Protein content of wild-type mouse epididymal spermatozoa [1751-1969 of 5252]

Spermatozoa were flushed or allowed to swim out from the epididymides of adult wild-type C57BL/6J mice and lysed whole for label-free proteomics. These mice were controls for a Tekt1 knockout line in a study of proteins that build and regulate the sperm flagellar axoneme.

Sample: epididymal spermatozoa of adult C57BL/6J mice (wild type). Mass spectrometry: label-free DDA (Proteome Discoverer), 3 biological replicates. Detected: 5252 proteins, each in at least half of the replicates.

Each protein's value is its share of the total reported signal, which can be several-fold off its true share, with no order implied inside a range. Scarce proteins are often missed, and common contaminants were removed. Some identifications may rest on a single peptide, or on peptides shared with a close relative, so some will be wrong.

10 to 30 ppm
  2810408A11Rik (RIKEN cDNA 2810408A11 gene) [Q6NSU2]
  Aamdc (Mth938 domain-containing protein) [Q8R0P4]
  Acad12 (Acyl-Coenzyme A dehydrogenase family, member 12) [D3Z7X0]
  Actl11 (Actin-like 11) [Q9D5V1]
  Acy1 (N-acyl-aliphatic-L-amino acid amidohydrolase) [A0A0R4J050]
  Adcy10 (Adenylate cyclase type 10) [E9Q9T4]
  Agpat2 (1-acyl-sn-glycerol-3-phosphate acyltransferase beta) [Q8K3K7]
  Aldh18a1 (Delta-1-pyrroline-5-carboxylate synthase) [Q9Z110]
  Alg11 (GDP-Man:Man(3)GlcNAc(2)-PP-Dol alpha-1,2-mannosyltransferase) [Q3TZM9]
  Ankrd28 (Serine/threonine-protein phosphatase 6 regulatory ankyrin repeat subunit A) [Q505D1]
  Arhgdib (Rho GDP-dissociation inhibitor 2) [Q61599]
  Arl6ip5 (PRA1 family protein 3) [Q8R5J9]
  Asph (Aspartate-beta-hydroxylase) [A2AL85]
  Atic (Bifunctional purine biosynthesis protein ATIC) [Q9CWJ9]
  Atp11a (Phospholipid-transporting ATPase IH) [P98197]
  Atp6v0a4 (V-type proton ATPase 116 kDa subunit a 4) [Q920R6]
  Atp6v0d1 (V-type proton ATPase subunit d 1) [P51863]
  Atp8a2 (Phospholipid-transporting ATPase IB) [P98200]
  Bag3 (BAG family molecular chaperone regulator 3) [Q9JLV1]
  Basp1 (Brain acid soluble protein 1) [Q91XV3]
  BC048562 (cDNA sequence BC048562) [Q80ZQ7]
  Bckdha (2-oxoisovalerate dehydrogenase subunit alpha) [Q3U3J1]
  Best1 (Bestrophin-1) [O88870]
  C4b (Complement C4-B) [P01029]
  Ca1 (Carbonic anhydrase 1) [P13634]
  Cab39 (Calcium-binding protein 39) [Q06138]
  Cabs1 (Calcium-binding and spermatid-specific protein 1) [Q8C633]
  Capza2 (F-actin-capping protein subunit alpha-2) [P47754]
  Capza3 (F-actin-capping protein subunit alpha-3) [P70190]
  Carhsp1 (Calcium-regulated heat stable protein 1) [Q9CR86]
  Catsper1 (Cation channel sperm-associated protein 1) [Q91ZR5]
  Cav1 (Caveolin 1, caveolae protein) [H3BKG0]
  Ccdc47 (PAT complex subunit CCDC47) [Q9D024]
  Cfap69 (Cilia- and flagella-associated protein 69) [Q8BH53]
  Cfap77 (Cilia- and flagella-associated protein 77) [A0A087WRI3]
  Cfap91 (Cilia- and flagella-associated protein 91) [Q8BRC6]
  Chkb (Choline/ethanolamine kinase) [O55229]
  Ckm (Creatine kinase M-type) [P07310]
  Cldnd2 (Claudin domain-containing protein 2) [Q9D9H2]
  Clpx (ATP-dependent clpX-like chaperone, mitochondrial) [Q9JHS4]
  Cmpk2 (UMP-CMP kinase 2, mitochondrial) [Q3U5Q7]
  Col6a3 (von Willebrand factor A domain-containing protein 1) [A0A087WS16]
  Copg1 (Coatomer subunit gamma-1) [Q9QZE5]
  Coq9 (Ubiquinone biosynthesis protein COQ9, mitochondrial) [Q8K1Z0]
  Cox20 (Cytochrome c oxidase assembly protein COX20, mitochondrial) [Q9D7J4]
  Cpa3 (Mast cell carboxypeptidase A) [P15089]
  Cpm (Carboxypeptidase M) [Q80V42]
  Crisp3 (Cysteine-rich secretory protein 3) [Q03402]
  Crygc (Gamma-crystallin C) [Q61597]
  Cse1l (Exportin-2) [Q9ERK4]
  Cth (Cystathionine gamma-lyase) [Q8VCN5]
  Ctnnb1 (Catenin beta-1) [Q02248]
  Ctnnd1 (Catenin delta 1) [E9Q906]
  Cttn (Src substrate cortactin) [Q60598]
  Cyb5d1 (Cytochrome b5 domain-containing protein 1) [Q5NCY3]
  Cylc2 (Cylicin-2) [A0A571BEE2]
  Dcdc2c (Doublecortin domain containing 2C) [A0AA74KSJ0]
  Ddx1 (ATP-dependent RNA helicase DDX1) [Q91VR5]
  Defb18 (Beta-defensin 18) [Q30KP5]
  Dhrs11 (Dehydrogenase/reductase SDR family member 11) [Q3U0B3]
  Dmac1 (Distal membrane-arm assembly complex protein 1) [Q9CQ00]
  Dnah7a (Dynein, axonemal, heavy chain 7A) [E9Q0T8]
  Dnal4 (Dynein light chain) [Q8CDT8]
  Dnm1l (Dynamin-1-like protein) [Q8K1M6]
  Dpm1 (Dolichol-phosphate mannosyltransferase subunit 1) [A2BDX2]
  Dpysl3 (Dihydropyrimidinase-like 3) [E9PWE8]
  Drc1 (Dynein regulatory complex protein 1) [Q3USS3]
  Dynlt1 (Dynein light chain Tctex-type 1) [P51807]
  Ears2 (Nondiscriminating glutamyl-tRNA synthetase EARS2, mitochondrial) [Q9CXJ1]
  Efcab14 (EF-hand calcium-binding domain-containing protein 14) [Q8BGQ6]
  Eftud2 (116 kDa U5 small nuclear ribonucleoprotein component) [O08810]
  Eif2s2 (Eukaryotic translation initiation factor 2 subunit 2) [Q99L45]
  Eif2s3x (Eukaryotic translation initiation factor 2 subunit 3, X-linked) [Q9Z0N1]
  Eif3e (Eukaryotic translation initiation factor 3 subunit E) [P60229]
  Eif4g1 (Eukaryotic translation initiation factor 4, gamma 1) [E9Q9E1]
  Eif5b (Eukaryotic translation initiation factor 5B) [Q05D44]
  Entpd4 (Ectonucleoside triphosphate diphosphohydrolase 4) [Q9DBT4]
  Ergic3 (Endoplasmic reticulum-Golgi intermediate compartment protein) [F6UIS1]
  Ethe1 (Persulfide dioxygenase ETHE1, mitochondrial) [Q9DCM0]
  Fam221b (Protein FAM221B) [Q8C627]
  Fbxw10 (F-box and WD-40 domain protein 10) [B7ZC91]
  Fhl1 (Four and a half LIM domains protein 1) [P97447]
  Fmod (Fibromodulin) [P50608]
  Gcsh (Glycine cleavage system H protein, mitochondrial) [Q91WK5]
  Gm1110 (Predicted gene 1110) [F6Y113]
  Gm17949 (Predicted gene, 17949) [A0A1B0GRV7]
  Gm20547 (Complement factor B) [B8JJN0]
  Gm50092 (Predicted gene, 50092) [A0A3Q4EGK1]
  Gnas (Guanine nucleotide-binding protein G(s) subunit alpha isoforms short) [P63094]
  Gpd1 (Glycerol-3-phosphate dehydrogenase) [E0CXN5]
  Gripap1 (GRIP1 associated protein 1) [A2AEW9]
  H2ab1 (Histone H2A-Bbd type 1) [Q9CQ70]
  H6pd (GDH/6PGL endoplasmic bifunctional protein) [Q8CFX1]
  Hdlbp (Vigilin) [Q8VDJ3]
  Hecw2 (E3 ubiquitin-protein ligase HECW2) [Q6I6G8]
  Hk2 (Hexokinase-2) [O08528]
  Hnrnpab (Heterogeneous nuclear ribonucleoprotein A/B) [Q80XR6]
  Hnrnpl (Heterogeneous nuclear ribonucleoprotein L) [G5E924]
  Hnrnpul2 (Heterogeneous nuclear ribonucleoprotein U-like protein 2) [Q00PI9]
  Hspb1 (Heat shock protein beta-1) [P14602]
  Idh3g (Isocitrate dehydrogenase [NAD] subunit gamma 1, mitochondrial) [P70404]
  Ifi30 (Gamma-interferon-inducible lysosomal thiol reductase) [Q9ESY9]
  Immp2l (Mitochondrial inner membrane protease subunit 2) [Q8BPT6]
  Iqgap2 (Ras GTPase-activating-like protein IQGAP2) [Q3UQ44]
  Itgam (Integrin alpha M) [G5E8F1]
  Lactb (Serine beta-lactamase-like protein LACTB, mitochondrial) [Q9EP89]
  Lancl2 (LanC (bacterial lantibiotic synthetase component C)-like 2) [F6RJV6]
  Lcmt1 (Leucine carboxyl methyltransferase 1) [A0A0U1RNF2]
  Lgals3 (Galectin-3) [P16110]
  Lmntd2 (Lamin tail domain-containing protein 2) [Q0VET5]
  Lrba (LPS-responsive beige-like anchor) [E9Q3Y4]
  Lrriq3 (Leucine-rich repeat and IQ domain-containing protein 3) [Q14DL3]
  Lrriq4 (Leucine-rich repeat and IQ domain-containing protein 4) [A6H6A4]
  Lum (Lumican) [P51885]
  Lztfl1 (Leucine zipper transcription factor-like protein 1) [Q9JHQ5]
  M6pr (Cation-dependent mannose-6-phosphate receptor) [P24668]
  Mat2a (S-adenosylmethionine synthase isoform type-2) [Q3THS6]
  Mia2 (MIA SH3 domain ER export factor 2) [E9Q3S2]
  Mif (Macrophage migration inhibitory factor) [P34884]
  Mri1 (Methylthioribose-1-phosphate isomerase) [Q9CQT1]
  Mttp (Microsomal triglyceride transfer protein large subunit) [O08601]
  Napg (Gamma-soluble NSF attachment protein) [Q9CWZ7]
  Ndufb2 (NADH dehydrogenase [ubiquinone] 1 beta subcomplex subunit 2, mitochondrial) [Q9CPU2]
  Ndufv3 (NADH:ubiquinone oxidoreductase core subunit V3) [Q3U422]
  Nedd8 (Ubiquitin-like protein NEDD8) [P29595]
  Nmnat3 (Nicotinamide/nicotinic acid mononucleotide adenylyltransferase 3) [Q99JR6]
  Nptn (Neuroplastin) [P97300]
  Nt5m (5'(3')-deoxyribonucleotidase, mitochondrial) [Q8VCE6]
  Nudt2 (Bis(5'-nucleosyl)-tetraphosphatase [asymmetrical]) [P56380]
  Nup107 (Nuclear pore complex protein Nup107) [Q8BH74]
  Nup62 (Nuclear pore glycoprotein p62) [Q63850]
  Ola1 (Obg-like ATPase 1) [Q9CZ30]
  Or51ab3 (Olfactory receptor family 51 subfamily AB member 3) [E9PYB4]
  Ostc (Oligosaccharyltransferase complex subunit OSTC) [Q78XF5]
  P10404 (MLV-related proviral Env polyprotein)
  Pepd (Xaa-Pro dipeptidase) [Q11136]
  Pfn3 (Profilin-3) [Q9DAD6]
  Pi4k2b (Phosphatidylinositol 4-kinase type 2-beta) [Q8CBQ5]
  Pierce1 (Piercer of microtubule wall 1 protein) [Q5BN45]
  Pigs (GPI-anchor transamidase component PIGS) [Q6PD26]
  Pla2g4a (Cytosolic phospholipase A2) [P47713]
  Plg (Plasminogen) [P20918]
  Plin4 (Perilipin 4) [A0A571BEC9]
  Plxnb2 (Plexin-B2) [B2RXS4]
  Pmis2 (Transmembrane protein PMIS2) [Q8CES1]
  Ppil1 (Peptidyl-prolyl cis-trans isomerase-like 1) [Q9D0W5]
  Ppil6 (Probable inactive peptidyl-prolyl cis-trans isomerase-like 6) [Q9D6D8]
  Ppl (Periplakin) [G5E898]
  Ppp1r2 (Protein phosphatase inhibitor 2) [Q9DCL8]
  Preb (Guanine nucleotide-exchange factor SEC12) [Q9WUQ2]
  Prss40 (Serine protease 40) [A6H6T1]
  Prune1 (Exopolyphosphatase PRUNE1) [Q8BIW1]
  Psat1 (Phosphoserine aminotransferase) [Q99K85]
  Psmd9 (26S proteasome non-ATPase regulatory subunit 9) [Q9CR00]
  Ptges3 (Prostaglandin E synthase 3) [D3Z7C6]
  Qdpr (Dihydropteridine reductase) [Q8BVI4]
  QNG1 (Queuosine 5'-phosphate N-glycosylase/hydrolase) [G3X8U3]
  Rab22a (Ras-related protein Rab-22A) [P35285]
  Rab5b (Ras-related protein Rab-5B) [P61021]
  Rab8b (Ras-related protein Rab-8B) [P61028]
  Rbbp7 (Histone-binding protein RBBP7) [Q60973]
  Rdx (Radixin) [P26043]
  Ribc1 (RIB43A-like with coiled-coils protein 1) [Q9D0B8]
  Ribc2 (RIB43A-like with coiled-coils protein 2) [Q9D4Q1]
  Rpl21 (Large ribosomal subunit protein eL21) [O09167]
  Rpl24 (Large ribosomal subunit protein eL24) [Q8BP67]
  Rpl28 (Large ribosomal subunit protein eL28) [P41105]
  Rras (Ras-related protein R-Ras) [P10833]
  Rtcb (RNA-splicing ligase RtcB homolog) [Q99LF4]
  Samd15 (Sterile alpha motif domain-containing protein 15) [F6XZJ7]
  Sar1a (small monomeric GTPase) [Q99JZ4]
  Scamp4 (Secretory carrier-associated membrane protein 4) [Q9JKV5]
  Scfd1 (Sec1 family domain-containing protein 1) [Q8BRF7]
  Sco1 (Protein SCO1 homolog, mitochondrial) [Q5SUC9]
  Sec23a (Protein transport protein SEC23) [E9Q1S3]
  Sec62 (Translocation protein SEC62) [Q8BU14]
  Selenof (Selenoprotein F) [Q9ERR7]
  Selenov (Selenoprotein V) [D3YXG1]
  Serhl (Serine hydrolase-like protein) [Q9EPB5]
  Sf3a3 (Splicing factor 3A subunit 3) [Q9D554]
  Sgpp1 (Sphingosine-1-phosphate phosphatase 1) [Q9JI99]
  Sh3d21 (SH3 domain containing 21) [Z4YK11]
  Skp1 (S-phase kinase-associated protein 1) [Q9WTX5]
  Slc22a19 (Solute carrier family 22 member 19) [Q8VCA0]
  Slc25a2 (Mutant ornithine transporter 2) [Q99ML6]
  Slmap (Sarcolemma associated protein) [H7BX64]
  Smpd4 (Sphingomyelin phosphodiesterase 4) [Q6ZPR5]
  Spink10 (Serine protease inhibitor Kazal-type 10) [Q8CAC8]
  Spmap2l (Sperm microtubule associated protein 2-like) [Q9DA15]
  Spmip1 (Protein SPMIP1) [B9EJX3]
  Spmip4 (Sperm-associated microtubule inner protein 4) [Q9D5Y0]
  Spmip5 (Sperm microtubule inner protein 5) [A0A0R4J076]
  Ssr1 (Translocon-associated protein subunit alpha) [A0A286YDB7]
  Stx4 (Syntaxin-4) [P70452]
  Sult1e1 (Sulfotransferase) [Q9D566]
  Syncrip (Synaptotagmin binding, cytoplasmic RNA interacting protein) [A0AA74KTA7]
  Tfg (TFG protein) [Q9Z1A1]
  Thrap3 (Thyroid hormone receptor-associated protein 3) [Q569Z6]
  Tmx3 (Protein disulfide-isomerase TMX3) [Q8BXZ1]
  Tmx4 (Thioredoxin-related transmembrane protein 4) [Q8C0L0]
  Tomm34 (Mitochondrial import receptor subunit TOM34) [Q9CYG7]
  Top1 (DNA topoisomerase 1) [Q04750]
  Trim28 (Transcription intermediary factor 1-beta) [Q62318]
  Tssk6 (Testis-specific serine/threonine-protein kinase 6) [Q925K9]
  Tuba8 (Tubulin alpha-8 chain) [Q9JJZ2]
  Twf1 (Twinfilin-1) [Q91YR1]
  Txndc12 (Thioredoxin domain-containing protein 12) [Q9CQU0]
  Txndc17 (Thioredoxin domain-containing protein 17) [Q9CQM5]
  Uba1y (Ubiquitin-like modifier-activating enzyme 1 Y) [P31254]
  Ube2n (Ubiquitin-conjugating enzyme E2 N) [P61089]
  Ubfd1 (Ubiquitin domain-containing protein UBFD1) [Q78JW9]
  Uso1 (General vesicular transport factor p115) [Q9Z1Z0]
  Usp9x (ubiquitinyl hydrolase 1) [Q4FE56]
  Vamp3 (Vesicle-associated membrane protein 3) [P63024]
  Vwa5a (von Willebrand factor A domain-containing protein 5A) [Q99KC8]
  Ykt6 (Synaptobrevin homolog YKT6) [Q9CQW1]
  Ywhag (14-3-3 protein gamma) [P61982]
  Zfpl1 (Zinc finger protein-like 1) [A0A494B9Y9]
  Znrd2 (Protein ZNRD2) [P56873]